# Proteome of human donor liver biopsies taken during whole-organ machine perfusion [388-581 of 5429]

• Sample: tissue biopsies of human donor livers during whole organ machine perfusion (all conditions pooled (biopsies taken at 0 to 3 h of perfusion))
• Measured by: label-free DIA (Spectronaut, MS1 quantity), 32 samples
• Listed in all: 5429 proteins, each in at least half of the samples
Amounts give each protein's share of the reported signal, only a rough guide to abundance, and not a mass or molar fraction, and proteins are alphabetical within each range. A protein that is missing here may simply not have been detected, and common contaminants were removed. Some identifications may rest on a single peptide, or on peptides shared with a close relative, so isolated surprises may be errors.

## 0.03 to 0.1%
gene name,name
AADAC,Arylacetamide deacetylase
ACAD11,Acyl-CoA dehydrogenase family member 11
ACAT2,"Acetyl-CoA acetyltransferase, cytosolic"
ACOX2,Peroxisomal acyl-coenzyme A oxidase 2
ACTN4,Alpha-actinin-4
ADK,Adenosine kinase
AHNAK,Neuroblast differentiation-associated protein AHNAK
AK4,"Adenylate kinase 4, mitochondrial"
ALDH8A1,2-aminomuconic semialdehyde dehydrogenase
ALDOA,Fructose-bisphosphate aldolase A
AP3B1,AP-3 complex subunit beta-1
APCS,Serum amyloid P-component
APOH,Beta-2-glycoprotein 1
ARPC4,Actin-related protein 2/3 complex subunit 4
ASGR2,Asialoglycoprotein receptor 2
ATP1A1,Sodium/potassium-transporting ATPase subunit alpha-1
ATP2A2,Sarcoplasmic/endoplasmic reticulum calcium ATPase 2
BGN,Biglycan
CAP2,Adenylyl cyclase-associated protein 2
CAPZB,F-actin-capping protein subunit beta
CBS,Cystathionine beta-synthase
CCT2,T-complex protein 1 subunit beta
CCT6A,T-complex protein 1 subunit zeta
CKAP4,Cytoskeleton-associated protein 4
COX7A2,"Cytochrome c oxidase subunit 7A2, mitochondrial"
CRAT,Carnitine O-acetyltransferase
CS,"Citrate synthase, mitochondrial"
CYCS,Cytochrome c
CYP1A2,Cytochrome P450 1A2
CYP27A1,"Sterol 26-hydroxylase, mitochondrial"
DDX39B,Spliceosome RNA helicase DDX39B
DEFA1/DEFA3,Neutrophil defensin 1
DHRS1,Dehydrogenase/reductase SDR family member 1
DHRS7,Dehydrogenase/reductase SDR family member 7
EBP,"3-beta-hydroxysteroid-Delta(8),Delta(7)-isomerase"
EIF4A3,Eukaryotic initiation factor 4A-III
EML4,Echinoderm microtubule-associated protein-like 4
ENPEP,Glutamyl aminopeptidase
ENTPD5,Nucleoside diphosphate phosphatase ENTPD5
ERGIC1,Endoplasmic reticulum-Golgi intermediate compartment protein 1
ERO1A,ERO1-like protein alpha
ERP29,Endoplasmic reticulum resident protein 29
ERP44,Endoplasmic reticulum resident protein 44
FDPS,Farnesyl pyrophosphate synthase
FLNA,Filamin-A
FMO4,Dimethylaniline monooxygenase [N-oxide-forming] 4
FMO5,Flavin-containing monooxygenase 5
GATD3,"Glutamine amidotransferase-like class 1 domain-containing protein 3, mitochondrial"
GCDH,"Glutaryl-CoA dehydrogenase, mitochondrial"
GLOD4,Glyoxalase domain-containing protein 4
GNB2,Guanine nucleotide-binding protein G(I)/G(S)/G(T) subunit beta-2
GPT,Alanine aminotransferase 1
GSTK1,Glutathione S-transferase kappa 1
GSTZ1,Maleylacetoacetate isomerase
H1-0,Histone H1.0
H2AC4/H2AC25/H2AC6,Histone H2A type 1-B/E
HACD3,Very-long-chain (3R)-3-hydroxyacyl-CoA dehydratase 3
HNMT,Histamine N-methyltransferase
HNRNPDL,Heterogeneous nuclear ribonucleoprotein D-like
HNRNPK,Heterogeneous nuclear ribonucleoprotein K
HNRNPR,Heterogeneous nuclear ribonucleoprotein R
HPX,Hemopexin
HSD17B12,Very-long-chain 3-oxoacyl-CoA reductase
HSD17B2,17-beta-hydroxysteroid dehydrogenase type 2
HSDL2,Hydroxysteroid dehydrogenase-like protein 2
HSPE1,"10 kDa heat shock protein, mitochondrial"
IMMT,MICOS complex subunit MIC60
ISOC1,Isochorismatase domain-containing protein 1
ITGB6,Integrin beta-6
KRT19,"Keratin, type I cytoskeletal 19"
LGALS4,Galectin-4
LMNA,Prelamin-A/C
LRRC59,Leucine-rich repeat-containing protein 59
LSS,Lanosterol synthase
LYRM1,LYR motif-containing protein 1
MCCC1,"Methylcrotonoyl-CoA carboxylase subunit alpha, mitochondrial"
MCCC2,"Methylcrotonoyl-CoA carboxylase beta chain, mitochondrial"
MLEC,Malectin
MPDU1,Mannose-P-dolichol utilization defect 1 protein
MRC1,Macrophage mannose receptor 1
MT1X,Metallothionein-1X
MTARC2,Mitochondrial amidoxime reducing component 2
MYDGF,Myeloid-derived growth factor
MYH11,Myosin-11
NAPRT,Nicotinate phosphoribosyltransferase
NCL,Nucleolin
NDUFA9,"NADH dehydrogenase [ubiquinone] 1 alpha subcomplex subunit 9, mitochondrial"
NDUFS1,"NADH-ubiquinone oxidoreductase 75 kDa subunit, mitochondrial"
NEDD4L,E3 ubiquitin-protein ligase NEDD4-like
NOC2L,Nucleolar complex protein 2 homolog
PABPC1,Polyadenylate-binding protein 1
PAH,Phenylalanine-4-hydroxylase
PCCA,"Propionyl-CoA carboxylase alpha chain, mitochondrial"
PIPOX,Peroxisomal sarcosine oxidase
PNP,Purine nucleoside phosphorylase
PON3,Serum paraoxonase/lactonase 3
POTEKP,Putative beta-actin-like protein 3
PPA1,Inorganic pyrophosphatase
PPA2,"Inorganic pyrophosphatase 2, mitochondrial"
PRDX3,"Thioredoxin-dependent peroxide reductase, mitochondrial"
PRELP,Prolargin
PRKCSH,Glucosidase 2 subunit beta
PSMA1,Proteasome subunit alpha type-1
PSMA2,Proteasome subunit alpha type-2
PSMA3,Proteasome subunit alpha type-3
PSMA4,Proteasome subunit alpha type-4
PSMA6,Proteasome subunit alpha type-6
PSMB7,Proteasome subunit beta type-7
PTBP1,Polypyrimidine tract-binding protein 1
PXMP2,Peroxisomal membrane protein 2
QPRT,Nicotinate-nucleotide pyrophosphorylase [carboxylating]
RAB11A,Ras-related protein Rab-11A
RAB14,Ras-related protein Rab-14
RAB7A,Ras-related protein Rab-7a
RAC1,Ras-related C3 botulinum toxin substrate 1
RAN,GTP-binding nuclear protein Ran
RAP1B,Ras-related protein Rap-1b
RDH11,Retinol dehydrogenase 11
REEP6,Receptor expression-enhancing protein 6
RPL11,Large ribosomal subunit protein uL5
RPL13,Large ribosomal subunit protein eL13
RPL17,Large ribosomal subunit protein uL22
RPL23,Large ribosomal subunit protein uL14
RPL27A,Large ribosomal subunit protein uL15
RPL35A,Large ribosomal subunit protein eL33
RPL4,Large ribosomal subunit protein uL4
RPL5,Large ribosomal subunit protein uL18
RPL9,Large ribosomal subunit protein uL6
RPLP0,Large ribosomal subunit protein uL10
RPS14,Small ribosomal subunit protein uS11
RPS17,Small ribosomal subunit protein eS17
RPS8,Small ribosomal subunit protein eS8
RTN4,Reticulon-4
S100A9,Protein S100-A9
SAR1A,Small COPII coat GTPase SAR1A
SARS1,"Serine--tRNA ligase, cytoplasmic"
SCARB2,Lysosome membrane protein 2
SCCPDH,Saccharopine dehydrogenase-like oxidoreductase
SEC14L2,SEC14-like protein 2
SERPINA3,Alpha-1-antichymotrypsin
SERPINA4,Kallistatin
SFXN1,Sideroflexin-1
SLC25A10,Mitochondrial dicarboxylate carrier
SLC25A11,Mitochondrial 2-oxoglutarate/malate carrier protein
SLC27A2,Long-chain fatty acid transport protein 2
SLK,STE20-like serine/threonine-protein kinase
SND1,Staphylococcal nuclease domain-containing protein 1
SOD1,Superoxide dismutase [Cu-Zn]
SPCS1,Signal peptidase complex subunit 1
SPG11,Spatacsin
SPTBN1,"Spectrin beta chain, non-erythrocytic 1"
SQOR,"Sulfide:quinone oxidoreductase, mitochondrial"
SSR4,Translocon-associated protein subunit delta
STAT3,Signal transducer and activator of transcription 3
STBD1,Starch-binding domain-containing protein 1
STT3A,Dolichyl-diphosphooligosaccharide--protein glycosyltransferase subunit STT3A
SUCLG1,"Succinate--CoA ligase [ADP/GDP-forming] subunit alpha, mitochondrial"
TARS1,"Threonine--tRNA ligase 1, cytoplasmic"
TF,Serotransferrin
TIGD3,Tigger transposable element-derived protein 3
TLN1,Talin-1
TMED9,Transmembrane emp24 domain-containing protein 9
TMEM205,Transmembrane protein 205
TMT1B,Thiol S-methyltransferase TMT1B
TRAP1,"Heat shock protein 75 kDa, mitochondrial"
TXNDC5,Thioredoxin domain-containing protein 5
UGT1A1,UDP-glucuronosyltransferase 1A1
UGT1A6,UDP-glucuronosyltransferase 1A6
UGT1A7,UDP-glucuronosyltransferase 1A7
UQCRC2,"Cytochrome b-c1 complex subunit 2, mitochondrial"
UQCRFS1,"Cytochrome b-c1 complex subunit Rieske, mitochondrial"
WDR1,WD repeat-containing protein 1

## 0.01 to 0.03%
symbol,description
ACTA2,"Actin, aortic smooth muscle"
ARF4,ADP-ribosylation factor 4
ARPC2,Actin-related protein 2/3 complex subunit 2
ASPDH,Aspartate dehydrogenase domain-containing protein
ATP5F1E/ATP5F1EP2,"ATP synthase F(1) complex subunit epsilon, mitochondrial"
BRDT,Bromodomain testis-specific protein
CLYBL,"Citramalyl-CoA lyase, mitochondrial"
DDX5,Probable ATP-dependent RNA helicase DDX5
HINT2,Adenosine 5'-monophosphoramidase HINT2
HSD17B11,Estradiol 17-beta-dehydrogenase 11
LTA4H,Leukotriene A-4 hydrolase
NDUFV1,"NADH dehydrogenase [ubiquinone] flavoprotein 1, mitochondrial"
RAB5A,Ras-related protein Rab-5A
RPL22,Large ribosomal subunit protein eL22
RPS29,Small ribosomal subunit protein uS14
SEC23A,Protein transport protein Sec23A
SLC39A14,Metal cation symporter ZIP14
TTC38,Tetratricopeptide repeat protein 38
TUBA4B,Tubulin-like protein alpha-4B
UBA1,Ubiquitin-like modifier-activating enzyme 1
UGGT1,UDP-glucose:glycoprotein glucosyltransferase 1
XDH,Xanthine dehydrogenase/oxidase